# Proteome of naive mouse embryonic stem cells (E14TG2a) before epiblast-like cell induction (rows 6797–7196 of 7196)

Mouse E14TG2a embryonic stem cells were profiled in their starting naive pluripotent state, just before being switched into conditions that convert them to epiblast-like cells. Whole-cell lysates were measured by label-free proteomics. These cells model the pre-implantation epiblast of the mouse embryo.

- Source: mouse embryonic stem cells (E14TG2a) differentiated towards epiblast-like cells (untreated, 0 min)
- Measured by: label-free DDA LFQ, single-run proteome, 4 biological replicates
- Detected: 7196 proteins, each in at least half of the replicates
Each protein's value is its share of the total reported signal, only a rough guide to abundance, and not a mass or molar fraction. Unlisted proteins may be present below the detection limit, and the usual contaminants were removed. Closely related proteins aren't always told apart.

| gene | share (ppm) | seen in |
| --- | --- | --- |
| Nfkb2 | 0.91 | 3/4 |
| Cplane1 | 0.91 | 3/4 |
| Cpeb4 | 0.91 | 2/4 |
| Polg2 | 0.91 | 2/4 |
| Tex9 | 0.91 | 2/4 |
| Bcar3 | 0.91 | 3/4 |
| Mbnl2 | 0.91 | 2/4 |
| Cdkn1a | 0.91 | 2/4 |
| Slco4c1 | 0.91 | 2/4 |
| Cenps | 0.91 | 2/4 |
| Alas1 | 0.91 | 2/4 |
| Neo1 | 0.9 | 3/4 |
| Coa6 | 0.9 | 2/4 |
| Erc2 | 0.9 | 3/4 |
| Bcl7a | 0.9 | 2/4 |
| Maskbp3 | 0.89 | 2/4 |
| Bcl3 | 0.89 | 4/4 |
| Pi4k2b | 0.89 | 2/4 |
| Lgr4 | 0.89 | 2/4 |
| Mtnd4 | 0.89 | 2/4 |
| Jam3 | 0.88 | 2/4 |
| Nab2 | 0.88 | 4/4 |
| Zfp317 | 0.88 | 3/4 |
| Mettl15 | 0.88 | 3/4 |
| Kif21a | 0.88 | 2/4 |
| Pramel19 | 0.88 | 2/4 |
| Exoc6 | 0.88 | 3/4 |
| Meis2/Meis1 | 0.87 | 3/4 |
| Pex10 | 0.87 | 2/4 |
| Srek1ip1 | 0.87 | 2/4 |
| C9orf72 | 0.87 | 4/4 |
| Oma1 | 0.87 | 2/4 |
| Phyhipl | 0.87 | 2/4 |
| Htra1 | 0.86 | 4/4 |
| Wwc1 | 0.86 | 2/4 |
| Erap1 | 0.86 | 4/4 |
| Ildr1 | 0.86 | 4/4 |
| Dse | 0.86 | 3/4 |
| H2-K1 | 0.86 | 3/4 |
| Rbbp8nl | 0.86 | 2/4 |
| Dcun1d4 | 0.86 | 2/4 |
| Rad51ap1 | 0.86 | 2/4 |
| Faap100 | 0.86 | 3/4 |
| Rusf1 | 0.86 | 2/4 |
| Cnot6 | 0.85 | 4/4 |
| Ccdc186 | 0.85 | 2/4 |
| 8030474K03Rik | 0.85 | 2/4 |
| Dlgap1 | 0.85 | 4/4 |
| Cldnd1 | 0.85 | 2/4 |
| Pex12 | 0.84 | 3/4 |
| Tmem59 | 0.84 | 4/4 |
| Zfp873 | 0.83 | 2/4 |
| Cmtm7 | 0.83 | 3/4 |
| Zfp646 | 0.82 | 3/4 |
| Fam20b | 0.82 | 3/4 |
| Mex3c | 0.82 | 3/4 |
| Rasef | 0.82 | 2/4 |
| Clip1 | 0.82 | 2/4 |
| Zfand2b | 0.81 | 4/4 |
| Tmem132a | 0.81 | 2/4 |
| Arpin | 0.81 | 2/4 |
| Fgd5 | 0.81 | 3/4 |
| Sac3d1 | 0.8 | 2/4 |
| Sdr39u1 | 0.8 | 3/4 |
| Lrif1 | 0.8 | 3/4 |
| Depdc1b | 0.8 | 2/4 |
| Gatad1 | 0.79 | 2/4 |
| Nrbf2 | 0.79 | 3/4 |
| Nprl3 | 0.79 | 4/4 |
| Sipa1l3 | 0.79 | 2/4 |
| Tceal8 | 0.79 | 4/4 |
| Il6st | 0.79 | 2/4 |
| Zbtb43 | 0.78 | 2/4 |
| Malt1 | 0.78 | 2/4 |
| Crtc2 | 0.78 | 3/4 |
| Zdhhc5 | 0.78 | 2/4 |
| Nsun6 | 0.78 | 2/4 |
| Mcoln1 | 0.78 | 2/4 |
| Srgap1 | 0.78 | 3/4 |
| Lsm11 | 0.78 | 2/4 |
| Ttyh2 | 0.78 | 2/4 |
| Hyi | 0.78 | 3/4 |
| Q8VE95 | 0.78 | 2/4 |
| Pfkfb2 | 0.77 | 2/4 |
| Slc35a2 | 0.77 | 2/4 |
| H1-4 | 0.77 | 2/4 |
| Zfp1007 | 0.77 | 3/4 |
| Trim35 | 0.77 | 2/4 |
| Sox15 | 0.77 | 2/4 |
| Cdh2 | 0.77 | 3/4 |
| Mettl25b | 0.77 | 2/4 |
| Pcsk6 | 0.77 | 3/4 |
| Ankrd39 | 0.76 | 2/4 |
| Nat9 | 0.76 | 2/4 |
| Vax2 | 0.75 | 3/4 |
| Emb | 0.75 | 4/4 |
| Zfyve19 | 0.75 | 2/4 |
| Arhgap26 | 0.75 | 2/4 |
| Sfrp1 | 0.75 | 3/4 |
| Tagln3 | 0.75 | 2/4 |
| Mllt11 | 0.74 | 3/4 |
| Zc3h3 | 0.74 | 2/4 |
| Pcp4l1 | 0.74 | 2/4 |
| Mrtfa | 0.74 | 3/4 |
| Tmem41a | 0.74 | 2/4 |
| Vangl1 | 0.74 | 3/4 |
| Dhdds | 0.74 | 4/4 |
| Armcx4 | 0.73 | 2/4 |
| Zfp1010 | 0.73 | 2/4 |
| Q9CR55 | 0.73 | 2/4 |
| Itfg1 | 0.73 | 2/4 |
| Mmaa | 0.73 | 2/4 |
| Marchf6 | 0.73 | 2/4 |
| Sfmbt2 | 0.72 | 2/4 |
| Eml1 | 0.72 | 2/4 |
| Siva1 | 0.72 | 2/4 |
| Rfx7 | 0.72 | 2/4 |
| Ift46 | 0.72 | 3/4 |
| Stk38l | 0.72 | 2/4 |
| Wipi1 | 0.72 | 3/4 |
| Nudt22 | 0.71 | 2/4 |
| Tctn2 | 0.71 | 4/4 |
| Clk2 | 0.71 | 2/4 |
| Zswim8 | 0.71 | 2/4 |
| Zbed3 | 0.71 | 2/4 |
| Zfp869 | 0.71 | 2/4 |
| Mgst3 | 0.7 | 2/4 |
| Optn | 0.7 | 4/4 |
| Wasf1 | 0.7 | 2/4 |
| Vcf1 | 0.7 | 2/4 |
| Pdcd7 | 0.7 | 2/4 |
| Smim26 | 0.69 | 2/4 |
| Gcnt2 | 0.69 | 3/4 |
| Ttc38 | 0.69 | 4/4 |
| Atp8a1 | 0.69 | 3/4 |
| Mettl9 | 0.69 | 2/4 |
| Bbs1 | 0.69 | 2/4 |
| Bcap29 | 0.69 | 2/4 |
| Pacs2 | 0.68 | 3/4 |
| Gm10778 | 0.68 | 2/4 |
| Dcbld2 | 0.68 | 2/4 |
| Pnp2 | 0.68 | 2/4 |
| Gpr89 | 0.68 | 2/4 |
| Noct | 0.68 | 2/4 |
| Ahi1 | 0.68 | 2/4 |
| Mast3 | 0.67 | 2/4 |
| Sgk1 | 0.67 | 2/4 |
| Pag1 | 0.67 | 3/4 |
| Foxm1 | 0.67 | 2/4 |
| Yae1d1 | 0.67 | 3/4 |
| Iqsec1 | 0.67 | 2/4 |
| Trpm7 | 0.67 | 3/4 |
| Slc6a1 | 0.67 | 2/4 |
| Pcmtd1 | 0.66 | 2/4 |
| Slc7a6 | 0.66 | 2/4 |
| Zbtb38 | 0.66 | 2/4 |
| Ptp4a1 | 0.66 | 2/4 |
| Mapk4 | 0.66 | 2/4 |
| Eif2ak3 | 0.66 | 3/4 |
| Znf496 | 0.65 | 2/4 |
| Armcx2 | 0.65 | 2/4 |
| Zkscan1 | 0.65 | 2/4 |
| Jade2 | 0.64 | 2/4 |
| Cenpl | 0.64 | 4/4 |
| Cercam | 0.64 | 2/4 |
| Katnbl1 | 0.64 | 2/4 |
| Wls | 0.64 | 2/4 |
| Zc4h2 | 0.64 | 2/4 |
| Slc20a1 | 0.64 | 2/4 |
| Slc35a1 | 0.63 | 2/4 |
| Fam193b | 0.63 | 2/4 |
| Mcc | 0.63 | 2/4 |
| Sgtb | 0.63 | 2/4 |
| Celf2 | 0.63 | 2/4 |
| Derl2 | 0.62 | 2/4 |
| Zfat | 0.62 | 2/4 |
| Nmnat1 | 0.62 | 2/4 |
| Rec114 | 0.62 | 2/4 |
| Prdm15 | 0.62 | 2/4 |
| Dgka | 0.62 | 2/4 |
| Slc25a46 | 0.62 | 2/4 |
| Mzt1 | 0.62 | 2/4 |
| Trim5 | 0.61 | 2/4 |
| Cacna1c | 0.61 | 2/4 |
| Znf865 | 0.61 | 2/4 |
| Ube2j1 | 0.61 | 2/4 |
| Gstk1 | 0.61 | 2/4 |
| Slc25a51 | 0.61 | 3/4 |
| Sigirr | 0.61 | 2/4 |
| Xylt2 | 0.61 | 4/4 |
| Mettl25 | 0.6 | 2/4 |
| Itgb3bp | 0.6 | 2/4 |
| Per1 | 0.6 | 2/4 |
| IGHE | 0.6 | 2/4 |
| Mtfp1 | 0.6 | 2/4 |
| Pdf | 0.6 | 2/4 |
| Hsf2 | 0.59 | 2/4 |
| B4galt7 | 0.59 | 3/4 |
| Fam110b | 0.59 | 2/4 |
| Mettl4 | 0.59 | 4/4 |
| Fbxo46 | 0.59 | 3/4 |
| Cobll1 | 0.59 | 3/4 |
| Meak7 | 0.58 | 2/4 |
| Grb7 | 0.58 | 4/4 |
| Dusp11 | 0.58 | 2/4 |
| Phactr2 | 0.58 | 2/4 |
| Dlk1 | 0.57 | 2/4 |
| Fmc1 | 0.57 | 2/4 |
| Itgb5 | 0.57 | 2/4 |
| Wwp1 | 0.57 | 2/4 |
| Snx11 | 0.57 | 3/4 |
| Zfp597 | 0.57 | 2/4 |
| Camk1 | 0.57 | 3/4 |
| Gm4782 | 0.57 | 2/4 |
| Extl2 | 0.56 | 2/4 |
| Coa8 | 0.56 | 2/4 |
| Pnma5 | 0.56 | 2/4 |
| Slc16a6 | 0.56 | 3/4 |
| Mapk13 | 0.56 | 2/4 |
| Rnd3 | 0.56 | 2/4 |
| Mast2 | 0.56 | 2/4 |
| Cyhr1 | 0.56 | 2/4 |
| Vps8 | 0.55 | 2/4 |
| Alyreffm8 | 0.55 | 2/4 |
| Plekha8 | 0.55 | 2/4 |
| Prickle2 | 0.55 | 2/4 |
| Chd9 | 0.55 | 2/4 |
| Soat1 | 0.54 | 4/4 |
| Lifr | 0.54 | 3/4 |
| Tbc1d5 | 0.54 | 2/4 |
| Cd55 | 0.54 | 3/4 |
| Adap2 | 0.54 | 2/4 |
| Nckap1l | 0.54 | 2/4 |
| 2810021J22Rik | 0.54 | 2/4 |
| Flnc | 0.54 | 4/4 |
| Fzd7 | 0.54 | 2/4 |
| Mtss2 | 0.54 | 2/4 |
| Usp17le | 0.53 | 2/4 |
| Tusc3 | 0.53 | 2/4 |
| Mtfr2 | 0.53 | 2/4 |
| Rgp1 | 0.53 | 2/4 |
| Cinp | 0.53 | 2/4 |
| Phf12 | 0.53 | 2/4 |
| Lyn | 0.53 | 2/4 |
| R3hdm4 | 0.53 | 2/4 |
| Cep152 | 0.52 | 2/4 |
| Pim1 | 0.52 | 3/4 |
| Eogt | 0.52 | 2/4 |
| Plin2 | 0.52 | 2/4 |
| Trp53inp1 | 0.52 | 2/4 |
| Ceacam1/Ceacam2 | 0.51 | 2/4 |
| Rbm18 | 0.51 | 3/4 |
| Thumpd2 | 0.51 | 2/4 |
| Rnf121 | 0.51 | 2/4 |
| Slc15a4 | 0.51 | 2/4 |
| Def8 | 0.51 | 2/4 |
| Ifi35 | 0.51 | 2/4 |
| Stat4 | 0.5 | 2/4 |
| Tpgs1 | 0.5 | 4/4 |
| Ndufaf8 | 0.5 | 2/4 |
| Syne4 | 0.5 | 2/4 |
| Dync2li1 | 0.5 | 3/4 |
| Bcl9 | 0.5 | 2/4 |
| Ext2 | 0.49 | 2/4 |
| Zfp407 | 0.49 | 2/4 |
| Vti1a | 0.49 | 2/4 |
| Snx15 | 0.49 | 2/4 |
| Pctp | 0.49 | 2/4 |
| Tmem183 | 0.49 | 2/4 |
| Robo1 | 0.48 | 2/4 |
| Dhrs11 | 0.48 | 2/4 |
| Rgs19 | 0.48 | 2/4 |
| Ezhip | 0.48 | 2/4 |
| Apobr | 0.48 | 2/4 |
| Piga | 0.48 | 3/4 |
| Lmf1 | 0.48 | 2/4 |
| Dnd1 | 0.48 | 2/4 |
| Fmn1 | 0.47 | 2/4 |
| Rbm43 | 0.47 | 2/4 |
| H3c2 | 0.47 | 2/4 |
| Pcbd1 | 0.47 | 2/4 |
| Ctif | 0.47 | 2/4 |
| Ca4 | 0.47 | 2/4 |
| Cc2d2a | 0.47 | 3/4 |
| Man2b2 | 0.47 | 2/4 |
| Ina | 0.46 | 2/4 |
| Nphp4 | 0.46 | 2/4 |
| Pimreg | 0.46 | 2/4 |
| Tmub1 | 0.46 | 2/4 |
| Fut11 | 0.46 | 3/4 |
| Znf513 | 0.46 | 2/4 |
| Fbxl6 | 0.45 | 2/4 |
| Galnt12 | 0.45 | 2/4 |
| Tpk1 | 0.45 | 2/4 |
| Runx1t1 | 0.45 | 2/4 |
| Rfwd3 | 0.45 | 2/4 |
| Zfp36l1 | 0.45 | 2/4 |
| Zmat5 | 0.45 | 2/4 |
| Flvcr2 | 0.44 | 2/4 |
| Zfp62 | 0.44 | 2/4 |
| Rimklb | 0.44 | 2/4 |
| Pigh | 0.44 | 2/4 |
| Cnep1r1 | 0.43 | 2/4 |
| Tti2 | 0.43 | 2/4 |
| Pja2 | 0.43 | 2/4 |
| Tspyl1 | 0.43 | 2/4 |
| Auts2 | 0.43 | 2/4 |
| Mier2 | 0.43 | 2/4 |
| Fundc1 | 0.42 | 2/4 |
| Ifrd1 | 0.42 | 2/4 |
| Ly6g6e | 0.42 | 2/4 |
| Zyx | 0.42 | 2/4 |
| Hemk1 | 0.42 | 2/4 |
| Dnmt3a | 0.42 | 4/4 |
| Faap24 | 0.42 | 2/4 |
| Tead2 | 0.42 | 2/4 |
| Mief2 | 0.42 | 4/4 |
| Ppp2r3d | 0.41 | 2/4 |
| Slc4a8 | 0.41 | 2/4 |
| Icmt | 0.41 | 2/4 |
| Tars3 | 0.4 | 2/4 |
| Lpin3 | 0.4 | 3/4 |
| Ubox5 | 0.4 | 2/4 |
| Pcmtd2 | 0.4 | 3/4 |
| Socs2 | 0.4 | 2/4 |
| Zfp738 | 0.4 | 2/4 |
| Tomm40l | 0.39 | 2/4 |
| Pde8a | 0.39 | 2/4 |
| Armc5 | 0.38 | 3/4 |
| Zfp459 | 0.38 | 2/4 |
| Pea15 | 0.38 | 3/4 |
| Abcc5 | 0.38 | 2/4 |
| Helq | 0.38 | 2/4 |
| Mapkapk2 | 0.38 | 2/4 |
| Ccdc28b | 0.38 | 2/4 |
| Cadps2 | 0.37 | 2/4 |
| Fam221a | 0.37 | 2/4 |
| H2-Eb1 | 0.37 | 2/4 |
| Ric1 | 0.37 | 3/4 |
| Gpx2 | 0.36 | 2/4 |
| Ccm2 | 0.36 | 2/4 |
| Ell2 | 0.36 | 2/4 |
| Sox13 | 0.36 | 2/4 |
| Hdac10 | 0.36 | 2/4 |
| Rdm1 | 0.35 | 2/4 |
| Ogg1 | 0.35 | 2/4 |
| Crls1 | 0.35 | 2/4 |
| Nfatc3 | 0.35 | 2/4 |
| Dgkq | 0.34 | 2/4 |
| Rassf7 | 0.34 | 2/4 |
| Col9a2 | 0.34 | 2/4 |
| Pprc1 | 0.33 | 3/4 |
| Cacna1b | 0.33 | 2/4 |
| Frs2 | 0.32 | 2/4 |
| Hdgfl3 | 0.32 | 2/4 |
| Mypn | 0.32 | 2/4 |
| Ctdsp2 | 0.31 | 2/4 |
| Patj | 0.31 | 2/4 |
| Thnsl2 | 0.31 | 2/4 |
| Pyurf | 0.31 | 2/4 |
| Dtnbp1 | 0.31 | 2/4 |
| Camk2d | 0.3 | 2/4 |
| Gpc4 | 0.3 | 2/4 |
| Bst1 | 0.3 | 2/4 |
| Snx24 | 0.29 | 2/4 |
| Cavin1 | 0.29 | 2/4 |
| Rccd1 | 0.28 | 2/4 |
| Nxf3 | 0.28 | 2/4 |
| Bbln | 0.28 | 2/4 |
| Gdap2 | 0.27 | 2/4 |
| Marcksl1 | 0.27 | 2/4 |
| Ccdc30 | 0.27 | 2/4 |
| Lpgat1 | 0.26 | 2/4 |
| Pcdh1 | 0.26 | 2/4 |
| Arc | 0.26 | 2/4 |
| Ube3b | 0.26 | 2/4 |
| Atf6b | 0.25 | 2/4 |
| Tap1 | 0.25 | 3/4 |
| Map7d2 | 0.24 | 2/4 |
| Cd1d2/Cd1d1 | 0.24 | 2/4 |
| Ttpa | 0.24 | 2/4 |
| Fam168b | 0.24 | 2/4 |
| Dennd6a | 0.23 | 2/4 |
| Znf569 | 0.23 | 2/4 |
| Odc1 | 0.23 | 2/4 |
| Alkbh4 | 0.22 | 2/4 |
| Sdhaf3 | 0.22 | 2/4 |
| Ero1b | 0.22 | 2/4 |
| Fkbp10 | 0.19 | 3/4 |
| Zfp948 | 0.19 | 2/4 |
| Cbx8 | 0.19 | 2/4 |
| Clcn5 | 0.18 | 2/4 |
| Ptpn14 | 0.18 | 2/4 |
| Mlx | 0.18 | 2/4 |
| Ap1m2 | 0.16 | 3/4 |
| Tnfrsf21 | 0.14 | 2/4 |
| Zfand3 | 0.13 | 2/4 |
| Gulo | 0.12 | 2/4 |
| Akt3 | 0.11 | 2/4 |
| Sall2 | 0.071 | 2/4 |